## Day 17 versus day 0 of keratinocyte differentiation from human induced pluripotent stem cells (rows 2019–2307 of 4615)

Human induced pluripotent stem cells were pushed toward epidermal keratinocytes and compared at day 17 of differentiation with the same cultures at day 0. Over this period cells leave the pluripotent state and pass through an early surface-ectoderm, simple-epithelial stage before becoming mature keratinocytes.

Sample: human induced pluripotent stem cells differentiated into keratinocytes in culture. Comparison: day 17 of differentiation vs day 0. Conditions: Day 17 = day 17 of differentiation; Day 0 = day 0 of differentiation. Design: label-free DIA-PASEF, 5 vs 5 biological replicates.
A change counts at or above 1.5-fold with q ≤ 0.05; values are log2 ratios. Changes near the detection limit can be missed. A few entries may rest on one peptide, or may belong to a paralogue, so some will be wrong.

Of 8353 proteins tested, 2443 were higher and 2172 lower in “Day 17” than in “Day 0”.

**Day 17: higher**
Transmembrane emp24 domain-containing protein 1 (TMED1) [Q13445]: +1.4, q=7e-06
Ectoderm-neural cortex protein 1 (ENC1) [O14682]: +1.4, q=0.02
Helicase MOV-10 (MOV10) [Q9HCE1]: +1.4, q=3e-06
Kinesin-like protein KIF13A (KIF13A) [Q9H1H9]: +1.4, q=3e-06
Lysosomal protective protein (CTSA) [P10619]: +1.4, q=5e-05
Ferritin heavy chain (FTH1) [P02794]: +1.4, q=0.0009
TNF receptor-associated factor 3 (TRAF3) [Q13114]: +1.4, q=0.0006
Mitochondrial glutathione transporter SLC25A40 (SLC25A40) [Q8TBP6]: +1.4, q=0.0001
Bisphosphoglycerate mutase (BPGM) [P07738]: +1.4, q=8e-06
Ceramide-1-phosphate transfer protein (CPTP) [Q5TA50]: +1.4, q=5e-05
Perilipin-3 (PLIN3) [O60664]: +1.4, q=1e-06
GRAM domain-containing protein 2B (GRAMD2B) [Q96HH9]: +1.4, q=0.001
Protein transport protein Sec24C (SEC24C) [P53992]: +1.4, q=2e-06
CD151 antigen (CD151) [P48509]: +1.4, q=1e-05
Transmembrane protein 192 (TMEM192) [Q8IY95]: +1.4, q=8e-06
mRNA decay activator protein ZFP36L1 (ZFP36L1) [Q07352]: +1.4, q=2e-05
Mitochondrial antiviral-signaling protein (MAVS) [Q7Z434]: +1.4, q=2e-06
Protein phosphatase 1 regulatory subunit 37 (PPP1R37) [O75864]: +1.4, q=3e-05
Interleukin-6 receptor subunit beta (IL6ST) [P40189]: +1.4, q=0.006
Microtubule-associated protein 1A (MAP1A) [P78559]: +1.4, q=4e-05
Lysosomal phospholipase A and acyltransferase (PLA2G15) [Q8NCC3]: +1.4, q=4e-06
Glycogen phosphorylase, liver form (PYGL) [P06737]: +1.4, q=6e-06
Probable serine carboxypeptidase CPVL (CPVL) [Q9H3G5]: +1.4, q=1e-06
Myosin regulatory light chain 12B (MYL12B/MYL12A) [O14950]: +1.4, q=1e-05
Beta-2-syntrophin (SNTB2) [Q13425]: +1.4, q=1e-06
Caspase-8 (CASP8) [Q14790]: +1.4, q=0.007
Protein transport protein Sec31A (SEC31A) [O94979]: +1.4, q=6e-07
Erbin (ERBIN) [Q96RT1]: +1.4, q=4e-06
Metal transporter CNNM4 (CNNM4) [Q6P4Q7]: +1.4, q=2e-05
Oxysterol-binding protein-related protein 7 (OSBPL7) [Q9BZF2]: +1.4, q=2e-05
Histone deacetylase 5 (HDAC5) [Q9UQL6]: +1.4, q=0.002
Guanine nucleotide-binding protein subunit alpha-11 (GNA11) [P29992]: +1.4, q=1e-06
CMP-N-acetylneuraminate-beta-galactosamide-alpha-2,3-sialyltransferase 4 (ST3GAL4) [Q11206]: +1.3, q=0.0001
Protein phosphatase 3 catalytic subunit alpha (PPP3CA) [Q08209]: +1.3, q=1e-06
C-Jun-amino-terminal kinase-interacting protein 3 (MAPK8IP3) [Q9UPT6]: +1.3, q=2e-05
Vesicle-trafficking protein SEC22a (SEC22A) [Q96IW7]: +1.3, q=2e-05
Atlastin-3 (ATL3) [Q6DD88]: +1.3, q=2e-06
Bcl2-associated agonist of cell death (BAD) [Q92934]: +1.3, q=0.0001
ADP-ribosylation factor GTPase-activating protein 3 (ARFGAP3) [Q9NP61]: +1.3, q=3e-05
Uridine diphosphate glucose pyrophosphatase NUDT14 (NUDT14) [O95848]: +1.3, q=0.0002
Peroxisomal membrane protein 11B (PEX11B) [O96011]: +1.3, q=2e-06
Nuclear transport factor 2 (NUTF2) [P61970]: +1.3, q=3e-06
Cell cycle control protein 50B (TMEM30B) [Q3MIR4]: +1.3, q=0.005
Ras-related GTP-binding protein C (RRAGC) [Q9HB90]: +1.3, q=8e-06
Protein disulfide-isomerase A5 (PDIA5) [Q14554]: +1.3, q=2e-06
Calcium-binding protein 39-like (CAB39L) [Q9H9S4]: +1.3, q=4e-05
Pyroglutamyl-peptidase 1 (PGPEP1) [Q9NXJ5]: +1.3, q=0.0004
Peptidyl-prolyl cis-trans isomerase FKBP7 (FKBP7) [Q9Y680]: +1.3, q=0.0001
Heat shock 70 kDa protein 4L (HSPA4L) [O95757]: +1.3, q=5e-06
Volume-regulated anion channel subunit LRRC8E (LRRC8E) [Q6NSJ5]: +1.3, q=0.002
Ras-related protein Ral-B (RALB) [P11234]: +1.3, q=3e-06
Serine/threonine-protein phosphatase CPPED1 (CPPED1) [Q9BRF8]: +1.3, q=1e-06
Neuron navigator 2 (NAV2) [Q8IVL1]: +1.3, q=5e-05
Phosphatidate phosphatase LPIN1 (LPIN1) [Q14693]: +1.3, q=0.004
Rho-related GTP-binding protein RhoG (RHOG) [P84095]: +1.3, q=2e-06
Transmembrane protein 53 (TMEM53) [Q6P2H8]: +1.3, q=0.003
H(+)/Cl(-) exchange transporter 3 (CLCN3) [P51790]: +1.3, q=1e-05
Syntaxin-binding protein 2 (STXBP2) [Q15833]: +1.3, q=2e-06
Deformed epidermal autoregulatory factor 1 homolog (DEAF1) [O75398]: +1.3, q=0.03
Microsomal glutathione S-transferase 2 (MGST2) [Q99735]: +1.3, q=0.004
Methylenetetrahydrofolate reductase (NADPH) (MTHFR) [P42898]: +1.3, q=1e-05
Plasminogen receptor (KT) (PLGRKT) [Q9HBL7]: +1.3, q=0.0002
5'-AMP-activated protein kinase subunit beta-1 (PRKAB1) [Q9Y478]: +1.3, q=3e-06
Transcription factor AP-2 gamma (TFAP2C) [Q92754]: +1.3, q=0.005
Glutamine amidotransferase-like class 1 domain-containing protein 1 (GATD1) [Q8NB37]: +1.3, q=1e-05
NHL repeat-containing protein 3 (NHLRC3) [Q5JS37]: +1.3, q=1e-05
E3 ubiquitin ligase TRAF3IP2 (TRAF3IP2) [O43734]: +1.3, q=0.003
Neurabin-2 (PPP1R9B) [Q96SB3]: +1.3, q=9e-05
Ubiquitin thioesterase OTU1 (YOD1) [Q5VVQ6]: +1.3, q=0.0005
Ubiquitin carboxyl-terminal hydrolase 43 (USP43) [Q70EL4]: +1.3, q=4e-05
Sodium-dependent phosphate transporter 2 (SLC20A2) [Q08357]: +1.3, q=0.0002
Death-associated protein 1 (DAP) [P51397]: +1.3, q=0.0003
Hippocampus abundant transcript-like protein 1 (MFSD14B) [Q5SR56]: +1.3, q=0.004
KN motif and ankyrin repeat domain-containing protein 1 (KANK1) [Q14678]: +1.3, q=3e-05
Octanoyl-[acyl-carrier-protein]:protein N-octanoyltransferase LIPT2, mitochondrial (LIPT2) [A6NK58]: +1.3, q=0.0006
E3 ubiquitin-protein ligase MARCHF5 (MARCHF5) [Q9NX47]: +1.3, q=1e-05
POTE ankyrin domain family member I (POTEI) [P0CG38]: +1.3, q=0.0002
Paxillin (PXN) [P49023]: +1.3, q=7e-06
Small COPII coat GTPase SAR1B (SAR1B) [Q9Y6B6]: +1.3, q=8e-05
Methyl-CpG-binding protein 2 (MECP2) [P51608]: +1.3, q=1e-05
Transmembrane 7 superfamily member 3 (TM7SF3) [Q9NS93]: +1.3, q=0.01
Poly(rC)-binding protein 4 (PCBP4) [P57723]: +1.3, q=0.003
Vacuolar protein sorting-associated protein 35 (VPS35) [Q96QK1]: +1.3, q=1e-06
Nucleobindin-1 (NUCB1) [Q02818]: +1.3, q=2e-06
Protein Shroom2 (SHROOM2) [Q13796]: +1.3, q=5e-06
Protein ERGIC-53 (LMAN1) [P49257]: +1.3, q=2e-06
Leucine-rich repeat and calponin homology domain-containing protein 4 (LRCH4) [O75427]: +1.3, q=0.0001
Endoplasmic reticulum-Golgi intermediate compartment protein 2 (ERGIC2) [Q96RQ1]: +1.3, q=1e-05
Ras-related protein Rab-35 (RAB35) [Q15286]: +1.3, q=2e-06
Torsin-2A (TOR2A) [Q5JU69]: +1.3, q=1e-05
ATP-dependent 6-phosphofructokinase, liver type (PFKL) [P17858]: +1.3, q=3e-06
Rho GTPase-activating protein 1 (ARHGAP1) [Q07960]: +1.3, q=7e-07
CBP80/20-dependent translation initiation factor (CTIF) [O43310]: +1.3, q=1e-05
Rhomboid-related protein 4 (RHBDD1) [Q8TEB9]: +1.3, q=2e-05
G-protein coupled receptor-associated protein LMBRD2 (LMBRD2) [Q68DH5]: +1.3, q=0.0008
Matrix metalloproteinase-14 (MMP14) [P50281]: +1.3, q=2e-05
Mucin-16 (MUC16) [Q8WXI7]: +1.3, q=1e-05
TBC1 domain family member 9 (TBC1D9) [Q6ZT07]: +1.3, q=0.0002
Isocitrate dehydrogenase [NAD] subunit gamma, mitochondrial (IDH3G) [P51553]: +1.3, q=9e-06
Syndecan-4 (SDC4) [P31431]: +1.3, q=0.0002
Coronin-1B (CORO1B) [Q9BR76]: +1.3, q=1e-05
Ras-related protein Rab-1A (RAB1A) [P62820]: +1.3, q=2e-05
Dynactin subunit 6 (DCTN6) [O00399]: +1.3, q=4e-05
Leucine-rich repeat-containing protein 57 (LRRC57) [Q8N9N7]: +1.3, q=1e-05
Adenosine 5'-monophosphoramidase HINT3 (HINT3) [Q9NQE9]: +1.3, q=3e-05
Transmembrane emp24 domain-containing protein 3 (TMED3) [Q9Y3Q3]: +1.3, q=9e-06
Grainyhead-like protein 2 homolog (GRHL2) [Q6ISB3]: +1.3, q=2e-05
Ankycorbin (RAI14) [Q9P0K7]: +1.3, q=2e-06
Aminopeptidase B (RNPEP) [Q9H4A4]: +1.3, q=2e-06
Ubiquitin carboxyl-terminal hydrolase 40 (USP40) [Q9NVE5]: +1.3, q=0.001
CDC42 small effector protein 2 (CDC42SE2) [Q9NRR3]: +1.3, q=4e-05
ER lumen protein-retaining receptor 1 (KDELR1) [P24390]: +1.3, q=0.03
InaD-like protein (PATJ) [Q8NI35]: +1.3, q=4e-05
GRAM domain-containing protein 4 (GRAMD4) [Q6IC98]: +1.3, q=0.008
NADH-cytochrome b5 reductase 3 (CYB5R3) [P00387]: +1.3, q=8e-06
Proteasome activator complex subunit 1 (PSME1) [Q06323]: +1.3, q=1e-06
BTB/POZ domain-containing protein KCTD1 (KCTD1) [Q719H9]: +1.3, q=5e-05
Myelin protein zero-like protein 1 (MPZL1) [O95297]: +1.3, q=5e-06
Rho guanine nucleotide exchange factor 12 (ARHGEF12) [Q9NZN5]: +1.3, q=1e-05
Desmoglein-2 (DSG2) [Q14126]: +1.3, q=3e-06
RanBP-type and C3HC4-type zinc finger-containing protein 1 (RBCK1) [Q9BYM8]: +1.3, q=9e-05
Calpain-6 (CAPN6) [Q9Y6Q1]: +1.3, q=0.002
TSC22 domain family protein 2 (TSC22D2) [O75157]: +1.3, q=1e-05
HLA class I histocompatibility antigen, alpha chain E (HLA-E) [P13747]: +1.3, q=0.0002
PRA1 family protein 2 (PRAF2) [O60831]: +1.3, q=0.0002
Electron transfer flavoprotein subunit beta (ETFB) [P38117]: +1.3, q=9e-06
Myotubularin-related protein 5 (SBF1) [O95248]: +1.3, q=2e-05
Beta-glucuronidase (GUSB) [P08236]: +1.3, q=3e-06
FERM, ARHGEF and pleckstrin domain-containing protein 2 (FARP2) [O94887]: +1.3, q=0.0001
Divergent protein kinase domain 1A (DIPK1A) [Q5T7M9]: +1.3, q=0.002
Calcium/calmodulin-dependent protein kinase type IV (CAMK4) [Q16566]: +1.3, q=2e-05
Peptidyl-prolyl cis-trans isomerase FKBP14 (FKBP14) [Q9NWM8]: +1.3, q=0.0002
Tubulin beta-6 chain (TUBB6) [Q9BUF5]: +1.3, q=8e-06
Lysosomal acid phosphatase (ACP2) [P11117]: +1.3, q=7e-06
Presequence protease, mitochondrial (PITRM1) [Q5JRX3]: +1.3, q=2e-06
Ras-related protein Rab-5C (RAB5C) [P51148]: +1.3, q=2e-05
7-dehydrocholesterol reductase (DHCR7) [Q9UBM7]: +1.3, q=3e-05
Vesicular integral-membrane protein VIP36 (LMAN2) [Q12907]: +1.3, q=2e-06
Transmembrane protein 65 (TMEM65) [Q6PI78]: +1.3, q=0.0006
SPRY domain-containing protein 7 (SPRYD7) [Q5W111]: +1.3, q=8e-06
Solute carrier family 2, facilitated glucose transporter member 10 (SLC2A10) [O95528]: +1.3, q=0.0007
Plasmanylethanolamine desaturase 1 (PEDS1) [A5PLL7]: +1.3, q=5e-05
Adipocyte plasma membrane-associated protein (APMAP) [Q9HDC9]: +1.3, q=4e-06
Bis(monoacylglycero)phosphate synthase CLN5 (CLN5) [O75503]: +1.3, q=1e-05

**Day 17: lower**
DNA-directed RNA polymerase I subunit RPA43 (POLR1F) [Q3B726]: -1.2, q=0.0001
Periodic tryptophan protein 1 homolog (PWP1) [Q13610]: -1.2, q=4e-05
Male-specific lethal 1 homolog (MSL1) [Q68DK7]: -1.2, q=0.02
KAT8 regulatory NSL complex subunit 1 (KANSL1) [Q7Z3B3]: -1.2, q=0.0002
Eukaryotic translation initiation factor 4B (EIF4B) [P23588]: -1.2, q=2e-06
Dolichyl pyrophosphate Glc1Man9GlcNAc2 alpha-1,3-glucosyltransferase (ALG8) [Q9BVK2]: -1.2, q=4e-05
DNA-directed RNA polymerase, mitochondrial (POLRMT) [O00411]: -1.2, q=0.0001
Little elongation complex subunit 2 (ICE2) [Q659A1]: -1.2, q=0.0004
Ribonuclease H1 (RNASEH1) [O60930]: -1.2, q=0.0005
Protection of telomeres protein 1 (POT1) [Q9NUX5]: -1.2, q=0.001
H/ACA ribonucleoprotein complex subunit 3 (NOP10) [Q9NPE3]: -1.2, q=8e-06
Nuclear receptor subfamily 2 group C member 1 (NR2C1) [P13056]: -1.2, q=0.003
INO80 complex subunit E (INO80E) [Q8NBZ0]: -1.2, q=0.002
Ribosomal oxygenase 1 (RIOX1) [Q9H6W3]: -1.2, q=8e-06
DNA topoisomerase 2-binding protein 1 (TOPBP1) [Q92547]: -1.2, q=5e-05
Protein FAM133B (FAM133B) [Q5BKY9]: -1.2, q=7e-05
Protein angel homolog 2 (ANGEL2) [Q5VTE6]: -1.2, q=0.0003
Protein SAAL1 (SAAL1) [Q96ER3]: -1.2, q=8e-06
Terminal nucleotidyltransferase 4B (TENT4B) [Q8NDF8]: -1.2, q=0.02
Zinc finger protein 593 (ZNF593) [O00488]: -1.2, q=0.0009
Condensin-2 complex subunit H2 (NCAPH2) [Q6IBW4]: -1.2, q=0.003
Induced myeloid leukemia cell differentiation protein Mcl-1 (MCL1) [Q07820]: -1.2, q=0.003
G-rich sequence factor 1 (GRSF1) [Q12849]: -1.2, q=8e-06
Acetyl-CoA carboxylase 1 (ACACA) [Q13085]: -1.2, q=2e-06
SWI/SNF complex subunit SMARCC1 (SMARCC1) [Q92922]: -1.2, q=2e-06
Unhealthy ribosome biogenesis protein 2 homolog (URB2) [Q14146]: -1.2, q=6e-05
Mitochondrial import inner membrane translocase subunit Tim17-A (TIMM17A) [Q99595]: -1.2, q=0.0007
Zinc finger protein 507 (ZNF507) [Q8TCN5]: -1.2, q=0.002
Centromere protein V (CENPV) [Q7Z7K6]: -1.2, q=2e-05
SWI/SNF-related matrix-associated actin-dependent regulator of chromatin subfamily A member 5 (SMARCA5) [O60264]: -1.2, q=3e-06
Tumor protein p53-inducible protein 11 (TP53I11) [O14683]: -1.2, q=5e-05
F-box only protein 30 (FBXO30) [Q8TB52]: -1.2, q=1e-05
Tetratricopeptide repeat protein 21B (TTC21B) [Q7Z4L5]: -1.2, q=5e-05
Protein MAK16 homolog (MAK16) [Q9BXY0]: -1.2, q=4e-06
E3 ubiquitin-protein ligase RNF4 (RNF4) [P78317]: -1.2, q=0.0004
Fatty acid-binding protein, heart (FABP3) [P05413]: -1.2, q=0.0005
Frizzled-7 (FZD7) [O75084]: -1.2, q=0.001
NFATC2-interacting protein (NFATC2IP) [Q8NCF5]: -1.2, q=2e-05
Anaphase-promoting complex subunit 1 (ANAPC1) [Q9H1A4]: -1.2, q=7e-06
Glycerol-3-phosphate acyltransferase 1, mitochondrial (GPAM) [Q9HCL2]: -1.2, q=6e-05
FACT complex subunit SSRP1 (SSRP1) [Q08945]: -1.2, q=3e-06
Nucleolar complex protein 3 homolog (NOC3L) [Q8WTT2]: -1.2, q=1e-06
Exportin-2 (CSE1L) [P55060]: -1.2, q=1e-06
ASNSD1 upstream open reading frame protein (ASDURF) [L0R819]: -1.2, q=0.001
Spermidine synthase (SRM) [P19623]: -1.2, q=4e-06
Phosphatidylinositol-3-phosphate phosphatase MTMR7 (MTMR7) [Q9Y216]: -1.2, q=0.001
Zinc finger protein 761 (ZNF761) [Q86XN6]: -1.2, q=0.002
ATP-dependent DNA helicase Q5 (RECQL5) [O94762]: -1.2, q=0.001
Probable ATP-dependent RNA helicase DHX34 (DHX34) [Q14147]: -1.2, q=0.0001
Elongation factor 1-beta (EEF1B2) [P24534]: -1.2, q=0.0002
Fanconi anemia group G protein (FANCG) [O15287]: -1.2, q=0.04
Chromodomain-helicase-DNA-binding protein 1 (CHD1) [O14646]: -1.2, q=1e-05
Ankyrin repeat domain-containing protein 40 (ANKRD40) [Q6AI12]: -1.2, q=0.0007
WW domain-binding protein 2 (WBP2) [Q969T9]: -1.2, q=2e-05
RNA-binding protein 38 (RBM38) [Q9H0Z9]: -1.2, q=0.0007
Monocarboxylate transporter 1 (SLC16A1) [P53985]: -1.2, q=7e-06
Pre-mRNA-splicing factor CWC22 homolog (CWC22) [Q9HCG8]: -1.2, q=9e-06
Phosphorylated adapter RNA export protein (PHAX) [Q9H814]: -1.2, q=2e-05
tRNA wybutosine-synthesizing protein 3 homolog (TYW3) [Q6IPR3]: -1.2, q=5e-05
Inositol monophosphatase 2 (IMPA2) [O14732]: -1.2, q=0.0001
PSME3-interacting protein (PSME3IP1) [Q9GZU8]: -1.2, q=1e-05
SAP domain-containing ribonucleoprotein (SARNP) [P82979]: -1.2, q=0.0003
Follistatin (FST) [P19883]: -1.2, q=0.02
IQ calmodulin-binding motif-containing protein 1 (IQCB1) [Q15051]: -1.2, q=0.0001
Phosphoserine aminotransferase (PSAT1) [Q9Y617]: -1.2, q=0.0003
Microspherule protein 1 (MCRS1) [Q96EZ8]: -1.2, q=0.0001
Serine/threonine-protein phosphatase PP1-gamma catalytic subunit (PPP1CC) [P36873]: -1.2, q=0.001
Replication factor C subunit 1 (RFC1) [P35251]: -1.2, q=8e-06
Cadherin-3 (CDH3) [P22223]: -1.2, q=0.0001
Surfeit locus protein 6 (SURF6) [O75683]: -1.1, q=0.002
Ribonuclease H2 subunit A (RNASEH2A) [O75792]: -1.1, q=2e-05
Nucleolin (NCL) [P19338]: -1.1, q=1e-05
Lactadherin (MFGE8) [Q08431]: -1.1, q=1e-05
Glycoprotein integral membrane protein 1 (GINM1) [Q9NU53]: -1.1, q=0.02
TELO2-interacting protein 2 (TTI2) [Q6NXR4]: -1.1, q=3e-05
Glycogenin-2 (GYG2) [O15488]: -1.1, q=3e-05
CMT1A duplicated region transcript 15 protein (CDRT15) [Q96T59]: -1.1, q=3e-05
Metal transporter CNNM2 (CNNM2) [Q9H8M5]: -1.1, q=6e-05
Zinc finger MYM-type protein 4 (ZMYM4) [Q5VZL5]: -1.1, q=3e-06
Serine/threonine-protein phosphatase 2A 65 kDa regulatory subunit A beta isoform (PPP2R1B) [P30154]: -1.1, q=0.0001
Syntaxin-binding protein 4 (STXBP4) [Q6ZWJ1]: -1.1, q=5e-05
Vasculin (GPBP1) [Q86WP2]: -1.1, q=0.0007
Guanine nucleotide-binding protein subunit beta-5 (GNB5) [O14775]: -1.1, q=0.001
Zinc finger CCCH domain-containing protein 8 (ZC3H8) [Q8N5P1]: -1.1, q=0.001
Elongation factor 1-alpha 2 (EEF1A2) [Q05639]: -1.1, q=0.001
60S ribosome subunit biogenesis protein NIP7 homolog (NIP7) [Q9Y221]: -1.1, q=9e-06
Dual specificity mitogen-activated protein kinase kinase 6 (MAP2K6) [P52564]: -1.1, q=7e-06
Rotatin (RTTN) [Q86VV8]: -1.1, q=0.0002
[F-actin]-monooxygenase MICAL1 (MICAL1) [Q8TDZ2]: -1.1, q=1e-05
Histone acetyltransferase KAT7 (KAT7) [O95251]: -1.1, q=4e-06
TATA box-binding protein-like 1 (TBPL1) [P62380]: -1.1, q=0.0001
Ubiquitin carboxyl-terminal hydrolase 22 (USP22) [Q9UPT9]: -1.1, q=3e-05
Kinetochore protein Spc25 (SPC25) [Q9HBM1]: -1.1, q=3e-05
Rap1 GTPase-activating protein 1 (RAP1GAP) [P47736]: -1.1, q=0.03
Negative elongation factor A (NELFA) [Q9H3P2]: -1.1, q=3e-05
Pleckstrin homology-like domain family A member 1 (PHLDA1) [Q8WV24]: -1.1, q=0.0005
Elongator complex protein 2 (ELP2) [Q6IA86]: -1.1, q=6e-06
Neuropilin-2 (NRP2) [O60462]: -1.1, q=0.001
Nucleus accumbens-associated protein 1 (NACC1) [Q96RE7]: -1.1, q=7e-05
Zinc finger protein 644 (ZNF644) [Q9H582]: -1.1, q=1e-05
G2 and S phase-expressed protein 1 (GTSE1) [Q9NYZ3]: -1.1, q=0.004
Neuron navigator 1 (NAV1) [Q8NEY1]: -1.1, q=2e-05
Protein CASC3 (CASC3) [O15234]: -1.1, q=3e-05
Multifunctional protein CAD (CAD) [P27708]: -1.1, q=2e-06
Splicing factor 3B subunit 5 (SF3B5) [Q9BWJ5]: -1.1, q=0.0004
Glutamate-rich WD repeat-containing protein 1 (GRWD1) [Q9BQ67]: -1.1, q=8e-06
[Pyruvate dehydrogenase [acetyl-transferring]]-phosphatase 2, mitochondrial (PDP2) [Q9P2J9]: -1.1, q=0.01
E3 ubiquitin-protein ligase CBL (CBL) [P22681]: -1.1, q=5e-06
Heat shock 70 kDa protein 1-like (HSPA1L) [P34931]: -1.1, q=0.0005
Ankyrin repeat and SOCS box protein 3 (ASB3) [Q9Y575]: -1.1, q=0.0003
Dehydrodolichyl diphosphate synthase complex subunit NUS1 (NUS1) [Q96E22]: -1.1, q=0.01
Protein ecdysoneless homolog (ECD) [O95905]: -1.1, q=3e-05
Enhancer of polycomb homolog 2 (EPC2) [Q52LR7]: -1.1, q=7e-05
1-phosphatidylinositol 4,5-bisphosphate phosphodiesterase gamma-1 (PLCG1) [P19174]: -1.1, q=2e-05
Pericentriolar material 1 protein (PCM1) [Q15154]: -1.1, q=4e-06
5'-3' exoribonuclease 2 (XRN2) [Q9H0D6]: -1.1, q=2e-06
Protein regulator of cytokinesis 1 (PRC1) [O43663]: -1.1, q=0.0006
Putative heat shock protein HSP 90-beta-3 (HSP90AB3P) [Q58FF7]: -1.1, q=0.008
Fibronectin type III domain-containing protein 10 (FNDC10) [F2Z333]: -1.1, q=0.0007
rRNA N(6)-adenosine-methyltransferase METTL5 (METTL5) [Q9NRN9]: -1.1, q=0.001
Peroxiredoxin-1 (PRDX1) [Q06830]: -1.1, q=2e-06
Putative ATP-dependent RNA helicase DHX57 (DHX57) [Q6P158]: -1.1, q=3e-06
Regulator of nonsense transcripts 3A (UPF3A) [Q9H1J1]: -1.1, q=0.05
ATP-dependent RNA helicase DDX51 (DDX51) [Q8N8A6]: -1.1, q=2e-05
UPF0547 protein C16orf87 (C16orf87) [Q6PH81]: -1.1, q=0.0003
Transmembrane and coiled-coil domain-containing protein 6 (TMCO6) [Q96DC7]: -1.1, q=0.0005
POC1 centriolar protein homolog A (POC1A) [Q8NBT0]: -1.1, q=0.001
NEDD4-binding protein 3 (N4BP3) [O15049]: -1.1, q=0.0008
Zinc finger protein 430 (ZNF430) [Q9H8G1]: -1.1, q=0.0004
Versican core protein (VCAN) [P13611]: -1.1, q=0.0008
Zinc finger and BTB domain-containing protein 39 (ZBTB39) [O15060]: -1.1, q=0.0006
Alpha-ketoglutarate-dependent dioxygenase alkB homolog 7, mitochondrial (ALKBH7) [Q9BT30]: -1.1, q=0.0005
H/ACA ribonucleoprotein complex subunit 2 (NHP2) [Q9NX24]: -1.1, q=9e-06
Coiled-coil domain-containing protein 97 (CCDC97) [Q96F63]: -1.1, q=9e-05
Oxidized purine nucleoside triphosphate hydrolase (NUDT1) [P36639]: -1.1, q=1e-05
SURP and G-patch domain-containing protein 1 (SUGP1) [Q8IWZ8]: -1.1, q=7e-05
Heat shock factor protein 1 (HSF1) [Q00613]: -1.1, q=0.0001
Carnosine N-methyltransferase (CARNMT1) [Q8N4J0]: -1.1, q=0.0003
Basigin (BSG) [P35613]: -1.1, q=8e-05
Neugrin (NGRN) [Q9NPE2]: -1.1, q=0.002
Transcription factor Sp2 (SP2) [Q02086]: -1.1, q=0.002
Cytosolic acyl coenzyme A thioester hydrolase (ACOT7) [O00154]: -1.1, q=1e-05
Protein HEXIM2 (HEXIM2) [Q96MH2]: -1.1, q=2e-05
StAR-related lipid transfer protein 7, mitochondrial (STARD7) [Q9NQZ5]: -1.1, q=0.0003
DNA-directed RNA polymerase III subunit RPC4 (POLR3D) [P05423]: -1.1, q=1e-05